ZFAND6 (zinc finger AN1-type containing 6) in Sus scrofa [ENSSSCP00000037649.2]

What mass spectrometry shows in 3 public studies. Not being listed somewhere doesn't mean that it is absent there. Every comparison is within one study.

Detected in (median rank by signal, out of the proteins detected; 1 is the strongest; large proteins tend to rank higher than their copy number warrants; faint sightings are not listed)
* longissimus dorsi muscle  #3100 of 5100 (1 study)
* pancreatic ductal organoids  #4400 of 8300 (1 study)
* pancreas  #4600 of 6900 (1 study)

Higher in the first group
* 6 months vs 0 months old, large-body Lijiang pigs, in longissimus dorsi muscle of large-body Lijiang pigs: 1.7x (n=3)
* 6 months vs 0 months old, small-body Lijiang pigs, in longissimus dorsi muscle of small-body Lijiang pigs: 1.8x (n=3)